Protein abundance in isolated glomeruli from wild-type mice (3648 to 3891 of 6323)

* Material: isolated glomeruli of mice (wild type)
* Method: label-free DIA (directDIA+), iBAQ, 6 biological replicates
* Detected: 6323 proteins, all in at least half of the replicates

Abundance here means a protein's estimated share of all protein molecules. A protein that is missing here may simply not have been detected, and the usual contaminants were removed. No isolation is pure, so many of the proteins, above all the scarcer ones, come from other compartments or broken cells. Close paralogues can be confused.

Cars1: 5.3 ppm, annotated in: cytoplasm; Arhgef26: 5.3 ppm; Fez2: 5.3 ppm; Nudt4: 5.3 ppm, annotated in: cytoplasm; Poglut3: 5.3 ppm, annotated in: endoplasmic reticulum; Brd1: 5.3 ppm, annotated in: nucleus and chromosome; Ap1s2: 5.3 ppm, annotated in: Golgi and cytoplasmic vesicle membrane; Osgep: 5.2 ppm, annotated in: cytoplasm and nucleus; Stom: 5.2 ppm, annotated in: cell membrane and cytoplasm; Znf260: 5.2 ppm, annotated in: nucleus; Nmral1: 5.2 ppm, annotated in: cytoplasm and perinuclear region; Mia3: 5.2 ppm, annotated in: endoplasmic reticulum; Ttll12: 5.2 ppm, annotated in: cytoplasm and midbody; Sh3pxd2b: 5.2 ppm, annotated in: cytoplasm and cell projection; Cyth3: 5.2 ppm, annotated in: cytoplasm and cytosol; Micall2: 5.2 ppm, annotated in: cell membrane and cell junction; Ublcp1: 5.2 ppm, annotated in: nucleus; Hmgn5: 5.2 ppm, annotated in: nucleus; Zhx2: 5.2 ppm, annotated in: nucleus; Babam2: 5.2 ppm, annotated in: cytoplasm and nucleus; Papss2: 5.2 ppm; Cnpy3: 5.2 ppm, annotated in: endoplasmic reticulum; Ston2: 5.2 ppm, annotated in: cytoplasm and membrane; Dnajc13: 5.2 ppm; Cdk17: 5.2 ppm; Mrpl38: 5.2 ppm, annotated in: mitochondrion; Foxk2: 5.1 ppm, annotated in: nucleus and cytoplasm; Mrpl22: 5.1 ppm, annotated in: mitochondrion; Gmeb1: 5.1 ppm, annotated in: nucleus and cytoplasm.
Dut: 5.1 ppm, annotated in: nucleus; Pml: 5.1 ppm, annotated in: nucleus and nucleoplasm; Uba3: 5.1 ppm; Dvl1: 5.1 ppm, annotated in: cell membrane and cytoplasm; Oas1a: 5.1 ppm, annotated in: cytoplasm and mitochondrion; Sfswap: 5.1 ppm, annotated in: nucleus; Mapk14: 5.1 ppm, annotated in: cytoplasm and nucleus; Ccl21a: 5.1 ppm, annotated in: secreted; Slc12a4: 5.1 ppm, annotated in: cell membrane; Ptges2: 5.1 ppm, annotated in: Golgi and nucleus; Dmap1: 5.1 ppm, annotated in: nucleus and cytoplasm; Rmc1: 5.1 ppm, annotated in: lysosome and late endosome membrane; Arhgef10: 5 ppm; Znrf1: 5 ppm, annotated in: endosome and lysosome; Ide: 5 ppm, annotated in: cytoplasm and cytosol; Tsnax: 5 ppm, annotated in: cytoplasm and perinuclear region; Coasy: 5 ppm, annotated in: cytoplasm and mitochondrion; Fgg: 5 ppm, annotated in: secreted; Mak16: 5 ppm, annotated in: nucleus and nucleolus; Tbcel: 5 ppm, annotated in: cytoplasm and cytoskeleton; Tubg2: 5 ppm, annotated in: cytoplasm and cytoskeleton; Dpf3: 5 ppm, annotated in: nucleus; Heg1: 5 ppm, annotated in: cell membrane and cell junction; Prmt5: 5 ppm, annotated in: cytoplasm and nucleus; Golgb1: 5 ppm; Hoxd8: 5 ppm, annotated in: nucleus; Ppp2r2a: 5 ppm; Igkv19-93: 5 ppm; Cldn15: 5 ppm, annotated in: cell junction and tight junction.
Riox1: 5 ppm, annotated in: nucleus and nucleolus; Prodh: 5 ppm, annotated in: mitochondrion; Mertk: 5 ppm, annotated in: cell membrane; Mff: 5 ppm, annotated in: mitochondrion and peroxisome; Edc3: 5 ppm, annotated in: cytoplasm and p-body; Phgdh: 5 ppm; Axl: 5 ppm, annotated in: cell membrane; Arl8a: 4.9 ppm, annotated in: late endosome membrane and lysosome; Inhbe: 4.9 ppm, annotated in: secreted; Copz2: 4.9 ppm, annotated in: cytoplasm and cytosol; Gdf10: 4.9 ppm, annotated in: secreted; Gsdmd: 4.9 ppm, annotated in: cytoplasm and cytosol; Prkch: 4.9 ppm, annotated in: cytoplasm; Card10: 4.9 ppm; Rrp8: 4.9 ppm, annotated in: nucleus and nucleolus; Psme3ip1: 4.9 ppm, annotated in: nucleus; Wbp11: 4.9 ppm, annotated in: nucleus and cytoplasm; Zmat4: 4.9 ppm, annotated in: nucleus; Clcn7: 4.9 ppm, annotated in: lysosome; Iqsec1: 4.9 ppm, annotated in: cytoplasm and nucleus; Mrpl33: 4.9 ppm, annotated in: mitochondrion; Pold3: 4.9 ppm, annotated in: cytoplasm and nucleus; Bltp3b: 4.9 ppm, annotated in: cytoplasm and cytosol; Ero1a: 4.9 ppm, annotated in: endoplasmic reticulum and Golgi; C1ra: 4.9 ppm, annotated in: secreted and cell surface; Mrpl3: 4.9 ppm, annotated in: mitochondrion; Plekhh3: 4.9 ppm; Lrrc40: 4.8 ppm; Usp19: 4.8 ppm, annotated in: endoplasmic reticulum.
Arfip1: 4.8 ppm, annotated in: Golgi; Faim: 4.8 ppm, annotated in: cytoplasm; Anapc10: 4.8 ppm; Atg9a: 4.8 ppm, annotated in: preautophagosomal structure membrane and cytoplasmic vesicle; Kbtbd11: 4.8 ppm; Tbc1d5: 4.8 ppm, annotated in: endosome membrane and cytoplasmic vesicle; Cox20: 4.8 ppm, annotated in: mitochondrion; Hint3: 4.8 ppm, annotated in: cytoplasm and nucleus; Gstt2: 4.8 ppm, annotated in: cytoplasm and cytosol; Pcm1: 4.8 ppm, annotated in: cytoplasm and cytoskeleton; Ppox: 4.8 ppm, annotated in: mitochondrion; Cast: 4.8 ppm; Txnip: 4.8 ppm, annotated in: cytoplasm; Hmg20b: 4.8 ppm, annotated in: nucleus and chromosome; Golm1: 4.8 ppm, annotated in: Golgi; Map2k1: 4.8 ppm, annotated in: cytoplasm and cytoskeleton; Slc36a1: 4.8 ppm, annotated in: cell membrane and apical cell membrane; Ncln: 4.8 ppm, annotated in: endoplasmic reticulum; Cops7a: 4.8 ppm, annotated in: cytoplasm and nucleus; Wnk1: 4.8 ppm, annotated in: cytoplasm and nucleus; Cdk2ap2: 4.8 ppm, annotated in: cytoplasm and nucleus; Gcn1: 4.8 ppm, annotated in: cytoplasm; Rc3h2: 4.8 ppm, annotated in: cytoplasm and p-body; Ankrd40: 4.8 ppm; Dock1: 4.8 ppm, annotated in: cytoplasm and membrane; Csnk1g3: 4.8 ppm, annotated in: cytoplasm; Taok1: 4.8 ppm, annotated in: cytoplasm; Q3U6N9 (UPF0488 protein C8orf33 homolog): 4.8 ppm; Zfp41: 4.7 ppm, annotated in: nucleus.
Ecpas: 4.7 ppm, annotated in: endoplasmic reticulum and endosome; Faf2: 4.7 ppm, annotated in: cytoplasm and lipid droplet; Lysmd1: 4.7 ppm; Stim2: 4.7 ppm, annotated in: endoplasmic reticulum; Cttnbp2: 4.7 ppm, annotated in: cytoplasm and cell cortex; Ston1: 4.7 ppm, annotated in: cytoplasm and membrane; Map4k4: 4.7 ppm, annotated in: cytoplasm; Sav1: 4.7 ppm, annotated in: nucleus and cytoplasm; Arsb: 4.7 ppm, annotated in: lysosome and cell surface; Adgra2: 4.7 ppm, annotated in: cell membrane and cell projection; Cant1: 4.7 ppm, annotated in: endoplasmic reticulum and Golgi; Pum1: 4.7 ppm, annotated in: cytoplasm and p-body; Kansl2: 4.7 ppm, annotated in: nucleus and mitochondrion; Gtf2f2: 4.7 ppm, annotated in: nucleus; Ror1: 4.7 ppm, annotated in: membrane and cell projection; Vrk3: 4.7 ppm, annotated in: nucleus and cytoplasm; Cpsf1: 4.7 ppm, annotated in: nucleus and nucleoplasm; Mob2: 4.7 ppm, annotated in: nucleus and cytoplasm; Gm266: 4.7 ppm; Aass: 4.7 ppm, annotated in: mitochondrion; Tmx4: 4.7 ppm, annotated in: nucleus and endoplasmic reticulum; Cables1: 4.7 ppm, annotated in: nucleus and cytoplasm; Rpf1: 4.7 ppm, annotated in: nucleus and nucleolus; Whr1: 4.7 ppm, annotated in: nucleus; Exoc3l1: 4.7 ppm, annotated in: cytoplasmic vesicle and secretory vesicle; Stx18: 4.7 ppm, annotated in: endoplasmic reticulum and Golgi; Wwc2: 4.7 ppm, annotated in: cytoplasm and cytosol; Rin3: 4.7 ppm, annotated in: cytoplasm and cytoplasmic vesicle; Glcci1: 4.7 ppm.
Syne1: 4.7 ppm, annotated in: nucleus and cytoplasm; Phf11: 4.7 ppm, annotated in: nucleus; Zfp91: 4.6 ppm, annotated in: nucleus; Chrac1: 4.6 ppm, annotated in: nucleus; Pbrm1: 4.6 ppm, annotated in: nucleus; Rbm34: 4.6 ppm, annotated in: nucleus and nucleolus; Ddx24: 4.6 ppm, annotated in: cytoplasm and nucleus; Plrg1: 4.6 ppm, annotated in: nucleus; Ncoa3: 4.6 ppm, annotated in: cytoplasm and nucleus; Ncor2: 4.6 ppm, annotated in: nucleus; Ddx51: 4.6 ppm, annotated in: nucleus and nucleolus; Ppig: 4.6 ppm, annotated in: nucleus; Ints12: 4.6 ppm, annotated in: nucleus; Kti12: 4.6 ppm; Tecr: 4.6 ppm, annotated in: endoplasmic reticulum; Ptpn21: 4.6 ppm, annotated in: cytoplasm and cytoskeleton; Stt3b: 4.6 ppm, annotated in: endoplasmic reticulum; Mrps5: 4.6 ppm, annotated in: mitochondrion; Mrps25: 4.6 ppm, annotated in: mitochondrion; Coq6: 4.6 ppm, annotated in: mitochondrion and Golgi; Zeb2: 4.6 ppm, annotated in: nucleus and chromosome; Antxr1: 4.6 ppm, annotated in: cell membrane and cell projection; Reep5: 4.6 ppm, annotated in: endoplasmic reticulum and sarcoplasmic reticulum membrane; Dusp28: 4.6 ppm; Rab12: 4.5 ppm, annotated in: recycling endosome membrane and lysosome; Mblac1: 4.5 ppm, annotated in: cytoplasm and cytosol; Dnajb12: 4.5 ppm, annotated in: endoplasmic reticulum and nucleus; Rgl3: 4.5 ppm; Mpc1: 4.5 ppm, annotated in: mitochondrion.
Xylb: 4.5 ppm; Arhgef11: 4.5 ppm; Prpf40a: 4.5 ppm, annotated in: nucleus; Dhx29: 4.5 ppm, annotated in: cytoplasm; Fam177a1: 4.5 ppm; Dnm3: 4.5 ppm, annotated in: cytoplasm and cytoskeleton; Map3k3: 4.5 ppm; Cdc40: 4.5 ppm, annotated in: nucleus; Gbp2: 4.5 ppm, annotated in: cytoplasmic vesicle membrane and Golgi; Hemk2: 4.5 ppm, annotated in: nucleus; Sgf29: 4.5 ppm, annotated in: nucleus; Custos: 4.5 ppm, annotated in: nucleus; Gnl3l: 4.5 ppm, annotated in: nucleus and nucleolus; Atxn1l: 4.5 ppm, annotated in: nucleus and cell projection; Emilin1: 4.5 ppm, annotated in: secreted and extracellular space; Cnot2: 4.5 ppm, annotated in: cytoplasm and nucleus; Tmf1: 4.5 ppm, annotated in: cytoplasm and nucleus; Eif2d: 4.5 ppm, annotated in: cytoplasm; Trnt1: 4.5 ppm, annotated in: mitochondrion and cytoplasm; Pdf: 4.5 ppm, annotated in: mitochondrion; C2cd2: 4.5 ppm, annotated in: membrane; Cluh: 4.5 ppm, annotated in: cytoplasm and cytoplasmic granule; Atp2b4: 4.5 ppm, annotated in: membrane and cell projection; Phc3: 4.5 ppm, annotated in: nucleus; Usp13: 4.4 ppm, annotated in: cytoplasm; Rap2a: 4.4 ppm, annotated in: midbody and cell projection; Abhd4: 4.4 ppm; Psmd1: 4.4 ppm; Pdp1: 4.4 ppm, annotated in: mitochondrion.
Ncor1: 4.4 ppm, annotated in: nucleus; Exoc6b: 4.4 ppm; Ptpn13: 4.4 ppm, annotated in: cytoplasm and cytoskeleton; Cdc42bpa: 4.4 ppm, annotated in: cytoplasm and cell projection; Dap3: 4.4 ppm, annotated in: mitochondrion; Stxbp5: 4.4 ppm, annotated in: cytoplasm and cell membrane; Pknox1: 4.4 ppm, annotated in: nucleus; Rps6kb2: 4.4 ppm, annotated in: cytoplasm and nucleus; Slfn5: 4.4 ppm; Parp1: 4.4 ppm, annotated in: chromosome and nucleus; Cox7a1: 4.4 ppm, annotated in: mitochondrion; Rrp15: 4.4 ppm; Gtpbp8: 4.4 ppm; Fam120c: 4.4 ppm; Dhfr: 4.4 ppm, annotated in: mitochondrion and cytoplasm; Rrp7a: 4.4 ppm, annotated in: nucleus and nucleolus; Mterf2: 4.4 ppm, annotated in: mitochondrion; Peak1: 4.4 ppm, annotated in: cytoplasm and cytoskeleton; Vps11: 4.4 ppm, annotated in: late endosome membrane and lysosome; Nemf: 4.3 ppm, annotated in: cytoplasm and cytosol; Mrpl57: 4.3 ppm, annotated in: mitochondrion; Nat2: 4.3 ppm, annotated in: cytoplasm; Abcg2: 4.3 ppm, annotated in: cell membrane and apical cell membrane; Rhot2: 4.3 ppm, annotated in: mitochondrion; Utp14a: 4.3 ppm, annotated in: nucleus and nucleolus; Zfp362: 4.3 ppm; Aven: 4.3 ppm, annotated in: endomembrane system; Champ1: 4.3 ppm, annotated in: nucleus and chromosome; Znf148: 4.3 ppm, annotated in: nucleus.
Pacs2: 4.3 ppm, annotated in: endoplasmic reticulum and mitochondrion; Dnajc2: 4.3 ppm, annotated in: nucleus and cytoplasm; Dlgap4: 4.3 ppm, annotated in: membrane; Egfl7: 4.3 ppm, annotated in: secreted and extracellular space; Efr3a: 4.3 ppm, annotated in: cell membrane and cytoplasm; Atp2c1: 4.3 ppm, annotated in: Golgi; Trappc11: 4.3 ppm, annotated in: Golgi; Spata6: 4.3 ppm, annotated in: secreted and cell projection; Speg: 4.3 ppm, annotated in: nucleus; Rcor1: 4.3 ppm, annotated in: nucleus; Sh3bp4: 4.3 ppm, annotated in: membrane and clathrin-coated pit; Txnrd2: 4.3 ppm, annotated in: mitochondrion.